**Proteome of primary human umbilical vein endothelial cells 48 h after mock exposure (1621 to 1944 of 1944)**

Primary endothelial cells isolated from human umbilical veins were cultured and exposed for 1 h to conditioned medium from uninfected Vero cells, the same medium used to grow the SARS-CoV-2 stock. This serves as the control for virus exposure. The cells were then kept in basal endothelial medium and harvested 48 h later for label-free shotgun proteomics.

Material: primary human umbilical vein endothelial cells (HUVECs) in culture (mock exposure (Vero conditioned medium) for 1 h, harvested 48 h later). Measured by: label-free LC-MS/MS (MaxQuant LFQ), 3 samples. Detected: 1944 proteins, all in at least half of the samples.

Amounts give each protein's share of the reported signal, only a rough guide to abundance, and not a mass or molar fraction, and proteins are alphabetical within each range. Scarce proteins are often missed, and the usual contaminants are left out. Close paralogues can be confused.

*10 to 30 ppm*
- ABI1 – Abl interactor 1
- ACACA – Acetyl-CoA carboxylase 1
- ACOX1 – Peroxisomal acyl-coenzyme A oxidase 1
- ACSL4 – Long-chain-fatty-acid--CoA ligase 4
- ADA – Adenosine deaminase
- ADAM10 – Disintegrin and metalloproteinase domain-containing protein 10
- ADAM9 – Disintegrin and metalloproteinase domain-containing protein 9
- ADAMTS4 – A disintegrin and metalloproteinase with thrombospondin motifs 4
- ADD1 – Alpha-adducin
- ADPGK – ADP-dependent glucokinase
- AIDA – Axin interactor, dorsalization-associated protein
- AKT1S1 – Proline-rich AKT1 substrate 1
- ALDH16A1 – Aldehyde dehydrogenase family 16 member A1
- AP3M1 – AP-3 complex subunit mu-1
- ARHGEF7 – Rho guanine nucleotide exchange factor 7
- ARMC1 – Armadillo repeat-containing protein 1
- ARMT1 – Damage-control phosphatase ARMT1
- ASRGL1 – Isoaspartyl peptidase/L-asparaginase
- ATXN10 – Ataxin-10
- BCAM – Basal cell adhesion molecule
- BCL10 – B-cell lymphoma/leukemia 10
- BYSL – Bystin
- C12orf57 – Protein C10
- CARM1 – Histone-arginine methyltransferase CARM1
- CCS – Copper chaperone for superoxide dismutase
- CD2BP2 – CD2 antigen cytoplasmic tail-binding protein 2
- CHMP1A – Charged multivesicular body protein 1a
- CHP1 – Calcineurin B homologous protein 1
- CIRBP – Cold-inducible RNA-binding protein
- CLASP1 – CLIP-associating protein 1
- CLASP2 – CLIP-associating protein 2
- CLNS1A – Methylosome subunit pICln
- CNPY4 – Protein canopy homolog 4
- CNRIP1 – CB1 cannabinoid receptor-interacting protein 1
- COL4A1 – Collagen alpha-1(IV) chain
- COMMD9 – COMM domain-containing protein 9
- COPS7B – COP9 signalosome complex subunit 7b
- CRELD2 – Protein disulfide isomerase CRELD2
- CRKL – Crk-like protein
- CRYZ – Quinone oxidoreductase
- CTNNBL1 – Beta-catenin-like protein 1
- CUL2 – Cullin-2
- DCPS – m7GpppX diphosphatase
- DCTN4 – Dynactin subunit 4
- DDI2 – Protein DDI1 homolog 2
- DDX23 – Probable ATP-dependent RNA helicase DDX23
- DDX24 – ATP-dependent RNA helicase DDX24
- DIAPH1 – Protein diaphanous homolog 1
- DIS3 – Exosome complex exonuclease RRP44
- DNAJB1 – DnaJ homolog subfamily B member 1
- DNAJC13 – DnaJ homolog subfamily C member 13
- DPF2 – Zinc finger protein ubi-d4
- DPY30 – Protein dpy-30 homolog
- DR1 – Protein Dr1
- EHBP1L1 – EH domain-binding protein 1-like protein 1
- EIF2B2 – Translation initiation factor eIF2B subunit beta
- ELOVL5 – Very long chain fatty acid elongase 5
- EMC7 – Endoplasmic reticulum membrane protein complex subunit 7
- ENO2 – Gamma-enolase
- ENOPH1 – Enolase-phosphatase E1
- EPS15 – Epidermal growth factor receptor substrate 15
- ERLEC1 – Endoplasmic reticulum lectin 1
- ERLIN2 – Erlin-2
- FAF2 – FAS-associated factor 2
- FGD5 – FYVE, RhoGEF and PH domain-containing protein 5
- FIP1L1 – Pre-mRNA 3'-end-processing factor FIP1
- FKBP14 – Peptidyl-prolyl cis-trans isomerase FKBP14
- FNBP1L – Formin-binding protein 1-like
- FRG1 – Protein FRG1
- FTO – Alpha-ketoglutarate-dependent dioxygenase FTO
- GAR1 – H/ACA ribonucleoprotein complex subunit 1
- GBA1 – Lysosomal acid glucosylceramidase
- GIT1 – ARF GTPase-activating protein GIT1
- GLMN – Glomulin
- GLRX – Glutaredoxin-1
- GNAS – Guanine nucleotide-binding protein G(s) subunit alpha isoforms short
- GNL3 – Guanine nucleotide-binding protein-like 3
- GOLM1 – Golgi membrane protein 1
- GON7 – EKC/KEOPS complex subunit GON7
- GPALPP1 – GPALPP motifs-containing protein 1
- GPKOW – G-patch domain and KOW motifs-containing protein
- GSS – Glutathione synthetase
- GTF2I – General transcription factor II-I
- GUK1 – Guanylate kinase
- HAT1 – Histone acetyltransferase type B catalytic subunit
- HCCS – Holocytochrome c-type synthase
- HEBP1 – Heme-binding protein 1
- HECTD1 – E3 ubiquitin-protein ligase HECTD1
- HGS – Hepatocyte growth factor-regulated tyrosine kinase substrate
- HMGN4 – High mobility group nucleosome-binding domain-containing protein 4
- HSPA4L – Heat shock 70 kDa protein 4L
- IDE – Insulin-degrading enzyme
- IDH3B – Isocitrate dehydrogenase [NAD] subunit beta, mitochondrial
- IGFBP4 – Insulin-like growth factor-binding protein 4
- IK – Protein Red
- IKBIP – Inhibitor of nuclear factor kappa-B kinase-interacting protein
- ILVBL – 2-hydroxyacyl-CoA lyase 2
- INF2 – Inverted formin-2
- IPO4 – Importin-4
- ISOC1 – Isochorismatase domain-containing protein 1
- ISOC2 – Isochorismatase domain-containing protein 2
- ITGA6 – Integrin alpha-6
- ITGB5 – Integrin beta-5
- ITPA – Inosine triphosphate pyrophosphatase
- IWS1 – Protein IWS1 homolog
- KCMF1 – E3 ubiquitin-protein ligase KCMF1
- KPNA1 – Importin subunit alpha-5
- KPNA6 – Importin subunit alpha-7
- LARP4B – La-related protein 4B
- LEMD2 – LEM domain-containing protein 2
- LRPAP1 – Alpha-2-macroglobulin receptor-associated protein
- LRRC40 – Leucine-rich repeat-containing protein 40
- LSM2 – U6 snRNA-associated Sm-like protein LSm2
- LTBP2 – Latent-transforming growth factor beta-binding protein 2
- MAN2B1 – Lysosomal alpha-mannosidase
- MAP7D1 – MAP7 domain-containing protein 1
- MCM5 – DNA replication licensing factor MCM5
- MCRIP1 – Mapk-regulated corepressor-interacting protein 1
- MCU – Calcium uniporter protein, mitochondrial
- MECP2 – Methyl-CpG-binding protein 2
- MFF – Mitochondrial fission factor
- MICOS13 – MICOS complex subunit MIC13
- MIDEAS – Mitotic deacetylase-associated SANT domain protein
- MMP2 – 72 kDa type IV collagenase
- MMS19 – MMS19 nucleotide excision repair protein homolog
- MOGS – Mannosyl-oligosaccharide glucosidase
- MPHOSPH10 – U3 small nucleolar ribonucleoprotein protein MPP10
- MRPL1 – Large ribosomal subunit protein uL1m
- MRPL16 – Large ribosomal subunit protein uL16m
- MRPL40 – Large ribosomal subunit protein mL40
- MRPL44 – Large ribosomal subunit protein mL44
- MRPL47 – Large ribosomal subunit protein uL29m
- MRPL49 – Large ribosomal subunit protein mL49
- MRPL50 – Large ribosomal subunit protein mL50
- MRPL9 – Large ribosomal subunit protein bL9m
- MRPS27 – Small ribosomal subunit protein mS27
- MRPS31 – Small ribosomal subunit protein mS31
- MTREX – Exosome RNA helicase MTR4
- MTX2 – Metaxin-2
- NCEH1 – Neutral cholesterol ester hydrolase 1
- NCLN – BOS complex subunit NCLN
- NDUFA12 – NADH dehydrogenase [ubiquinone] 1 alpha subcomplex subunit 12
- NDUFA13 – NADH dehydrogenase [ubiquinone] 1 alpha subcomplex subunit 13
- NDUFS8 – NADH dehydrogenase [ubiquinone] iron-sulfur protein 8, mitochondrial
- NEMF – Ribosome quality control complex subunit NEMF
- NID1 – Nidogen-1
- NIFK – MKI67 FHA domain-interacting nucleolar phosphoprotein
- NLN – Neurolysin, mitochondrial
- NOP16 – Nucleolar protein 16
- NRCAM – Neuronal cell adhesion molecule
- NTMT1 – N-terminal Xaa-Pro-Lys N-methyltransferase 1
- NUDT16 – U8 snoRNA-decapping enzyme
- NUP133 – Nuclear pore complex protein Nup133
- NUP50 – Nuclear pore complex protein Nup50
- NUP98 – Nuclear pore complex protein Nup98-Nup96
- OGA – Protein O-GlcNAcase
- OGFR – Opioid growth factor receptor
- P4HA2 – Prolyl 4-hydroxylase subunit alpha-2
- PACSIN2 – Protein kinase C and casein kinase substrate in neurons protein 2
- PAFAH1B3 – Platelet-activating factor acetylhydrolase IB subunit alpha1
- PAK4 – Serine/threonine-protein kinase PAK 4
- PDLIM3 – PDZ and LIM domain protein 3
- PDS5B – Sister chromatid cohesion protein PDS5 homolog B
- PELP1 – Proline-, glutamic acid- and leucine-rich protein 1
- PES1 – Pescadillo homolog
- PGM1 – Phosphoglucomutase-1
- PHF6 – PHD finger protein 6
- PLAUR – Urokinase plasminogen activator surface receptor
- PLPBP – Pyridoxal phosphate homeostasis protein
- PLRG1 – Pleiotropic regulator 1
- PMPCB – Mitochondrial-processing peptidase subunit beta
- POFUT1 – GDP-fucose protein O-fucosyltransferase 1
- POGLUT3 – Protein O-glucosyltransferase 3
- POLDIP3 – Polymerase delta-interacting protein 3
- POLR2H – DNA-directed RNA polymerases I, II, and III subunit RPABC3
- PPP1R10 – Serine/threonine-protein phosphatase 1 regulatory subunit 10
- PPP1R8 – Nuclear inhibitor of protein phosphatase 1
- PQBP1 – Polyglutamine-binding protein 1
- PRKRA – Interferon-inducible double-stranded RNA-dependent protein kinase activator A
- PRPS1/PRPS2/PRPS1L1 – Ribose-phosphate pyrophosphokinase 1
- PRRC2B – Protein PRRC2B
- PSPC1 – Paraspeckle component 1
- PTPA – Serine/threonine-protein phosphatase 2A activator
- PTPN12 – Tyrosine-protein phosphatase non-receptor type 12
- QDPR – Dihydropteridine reductase
- RAB18 – Ras-related protein Rab-18
- RAB21 – Ras-related protein Rab-21
- RAB32 – Ras-related protein Rab-32
- RAB3GAP1 – Rab3 GTPase-activating protein catalytic subunit
- RABEP2 – Rab GTPase-binding effector protein 2
- RAVER1 – Ribonucleoprotein PTB-binding 1
- RBFOX2/RBFOX1 – RNA binding protein fox-1 homolog 2
- RBM15 – RNA-binding protein 15
- RBM42 – RNA-binding protein 42
- RELL1 – RELT-like protein 1
- RER1 – Protein RER1
- REXO2 – Oligoribonuclease, mitochondrial
- RFTN1 – Raftlin
- RIN2 – Ras and Rab interactor 2
- RNF114 – E3 ubiquitin-protein ligase RNF114
- RPA3 – Replication protein A 14 kDa subunit
- RRP15 – RRP15-like protein
- RRP1B – Ribosomal RNA processing protein 1 homolog B
- RTCA – RNA 3'-terminal phosphate cyclase
- SAP18 – Histone deacetylase complex subunit SAP18
- SAP30BP – SAP30-binding protein
- SAR1B – Small COPII coat GTPase SAR1B
- SART3 – Spliceosome associated factor 3, U4/U6 recycling protein
- SCAMP1 – Secretory carrier-associated membrane protein 1
- SCOC – Short coiled-coil protein
- SEC24B – Protein transport protein Sec24B
- SELENOF – Selenoprotein F
- SEPTIN6 – Septin-6
- SETD3 – Actin-histidine N-methyltransferase
- SKIC3 – Superkiller complex protein 3
- SLC25A13 – Electrogenic aspartate/glutamate antiporter SLC25A13, mitochondrial
- SLC25A24 – Mitochondrial adenyl nucleotide antiporter SLC25A24
- SMAD2 – Mothers against decapentaplegic homolog 2
- SMAP1 – Stromal membrane-associated protein 1
- SMC2 – Structural maintenance of chromosomes protein 2
- SMU1 – WD40 repeat-containing protein SMU1
- SNAP29 – Synaptosomal-associated protein 29
- SNCG – Gamma-synuclein
- SNX2 – Sorting nexin-2
- SNX3 – Sorting nexin-3
- SPATS2 – Spermatogenesis-associated serine-rich protein 2
- SPATS2L – SPATS2-like protein
- SRRM1 – Serine/arginine repetitive matrix protein 1
- STAU2 – Double-stranded RNA-binding protein Staufen homolog 2
- SUMF2 – Inactive C-alpha-formylglycine-generating enzyme 2
- SYMPK – Symplekin
- TACO1 – Translational activator of cytochrome c oxidase 1
- TBC1D10B – TBC1 domain family member 10B
- TBC1D4 – TBC1 domain family member 4
- TBL1XR1 – F-box-like/WD repeat-containing protein TBL1XR1
- TGFB1I1 – Transforming growth factor beta-1-induced transcript 1 protein
- THOC3 – THO complex subunit 3
- TIA1 – Cytotoxic granule associated RNA binding protein TIA1
- TM9SF2 – Transmembrane 9 superfamily member 2
- TM9SF4 – Transmembrane 9 superfamily member 4
- TMED7 – Transmembrane emp24 domain-containing protein 7
- TMEM165 – Putative divalent cation/proton antiporter TMEM165
- TMEM214 – Transmembrane protein 214
- TMX3 – Protein disulfide-isomerase TMX3
- TOMM22 – Mitochondrial import receptor subunit TOM22 homolog
- TOMM6 – Mitochondrial import receptor subunit TOM6 homolog
- TPD52 – Tumor protein D52
- TRA2A – Transformer-2 protein homolog alpha
- TRIP10 – Cdc42-interacting protein 4
- TRIP12 – E3 ubiquitin-protein ligase TRIP12
- TSSC4 – U5 small nuclear ribonucleoprotein TSSC4
- TTC1 – Tetratricopeptide repeat protein 1
- TXLNA – Alpha-taxilin
- UBE2E1 – Ubiquitin-conjugating enzyme E2 E1
- UBR4 – E3 ubiquitin-protein ligase UBR4
- UCHL5 – Ubiquitin carboxyl-terminal hydrolase isozyme L5
- UFD1 – Ubiquitin recognition factor in ER-associated degradation protein 1
- UQCRB – Cytochrome b-c1 complex subunit 7
- VBP1 – Prefoldin subunit 3
- VRK1 – Serine/threonine-protein kinase VRK1
- WDR77 – Methylosome protein WDR77
- YAP1 – Transcriptional coactivator YAP1
- YIF1B – Protein YIF1B
- ZNF326 – DBIRD complex subunit ZNF326
- ZNRD2 – Protein ZNRD2

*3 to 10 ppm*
- ACADM – Medium-chain specific acyl-CoA dehydrogenase, mitochondrial
- ACTB – Actin, cytoplasmic 1
- ASH2L – Set1/Ash2 histone methyltransferase complex subunit ASH2
- ASNS – Asparagine synthetase [glutamine-hydrolyzing]
- ATP6V1C1 – V-type proton ATPase subunit C 1
- ATP6V1E1 – V-type proton ATPase subunit E 1
- CCDC22 – Coiled-coil domain-containing protein 22
- CDC73 – Parafibromin
- CDK13 – Cyclin-dependent kinase 13
- CLUH – Clustered mitochondria protein homolog
- DDX19A – ATP-dependent RNA helicase DDX19A
- DDX3Y – ATP-dependent RNA helicase DDX3Y
- DIMT1 – Dimethyladenosine transferase
- DNAJC10 – DnaJ homolog subfamily C member 10
- EMC3 – ER membrane protein complex subunit 3
- FAH – Fumarylacetoacetase
- FBXO7 – F-box only protein 7
- FHOD1 – FH1/FH2 domain-containing protein 1
- FOXO1 – Forkhead box protein O1
- GBP1 – Guanylate-binding protein 1
- GPHN – Gephyrin
- GTPBP4 – GTP-binding protein 4
- HBS1L – HBS1-like protein
- HDHD5 – Haloacid dehalogenase-like hydrolase domain-containing 5
- HOOK3 – Protein Hook homolog 3
- IAH1 – Isoamyl acetate-hydrolyzing esterase 1 homolog
- MAVS – Mitochondrial antiviral-signaling protein
- MPRIP – Myosin phosphatase Rho-interacting protein
- MYG1 – MYG1 exonuclease
- NDUFA9 – NADH dehydrogenase [ubiquinone] 1 alpha subcomplex subunit 9, mitochondrial
- NIT2 – Omega-amidase NIT2
- NOM1 – Nucleolar MIF4G domain-containing protein 1
- NOS3 – Nitric oxide synthase 3
- NOSIP – Nitric oxide synthase-interacting protein
- NUDCD3 – NudC domain-containing protein 3
- PDXDC1/PDXDC2P – Pyridoxal-dependent decarboxylase domain-containing protein 1
- PGP – Glycerol-3-phosphate phosphatase
- PIK3C2A – Phosphatidylinositol 4-phosphate 3-kinase C2 domain-containing subunit alpha
- PKIG – cAMP-dependent protein kinase inhibitor gamma
- POLR2M – DNA-directed RNA polymerase II subunit GRINL1A, isoforms 4/5
- PRP4K – Serine/threonine-protein kinase PRP4 homolog
- PYCR2 – Pyrroline-5-carboxylate reductase 2
- RFC4 – Replication factor C subunit 4
- SERPINB2 – Plasminogen activator inhibitor 2
- SLC4A1AP – Kanadaptin
- SPAG7 – Sperm-associated antigen 7
- SPR – Sepiapterin reductase
- STXBP2 – Syntaxin-binding protein 2
- THOC2 – THO complex subunit 2
- TOMM34 – Mitochondrial import receptor subunit TOM34
- TRMT1 – tRNA (guanine(26)-N(2))-dimethyltransferase
- TXNDC9 – Thioredoxin domain-containing protein 9
- UBE2G1 – Ubiquitin-conjugating enzyme E2 G1
- VAC14 – Protein VAC14 homolog
- WDR3 – WD repeat-containing protein 3
- XRCC1 – DNA repair protein XRCC1
- ZW10 – Centromere/kinetochore protein zw10 homolog

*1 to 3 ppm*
- ING1 – Inhibitor of growth protein 1
- LRRC8C – Volume-regulated anion channel subunit LRRC8C